## IDH3A, Isocitrate dehydrogenase in Equus caballus

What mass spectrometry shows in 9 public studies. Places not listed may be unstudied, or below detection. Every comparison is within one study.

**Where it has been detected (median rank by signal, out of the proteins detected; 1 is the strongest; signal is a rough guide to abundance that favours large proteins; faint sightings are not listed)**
left atrium [no. 100 of 3100 (3 studies, 92 to 130)]
right ventricle [no. 130 of 4600 (1 study)]
right atrium [no. 120 of 3900 (2 studies, 89 to 150)]
left ventricle [no. 120 of 3600 (2 studies, 84 to 160)]
sperm [no. 74 of 190 (2 studies, 74 to 75)]
common digital extensor tendon [no. 820 of 3800 (1 study)]
yolk sac fluid [no. 350 of 660 (1 study)]
superficial digital flexor tendon [no. 930 of 4600 (1 study)]
myofibroblasts [no. 860 of 3200 (1 study)]
deep digital flexor tendon [no. 1000 of 3900 (1 study)]
articular cartilage [no. 1500 of 3000 (1 study)]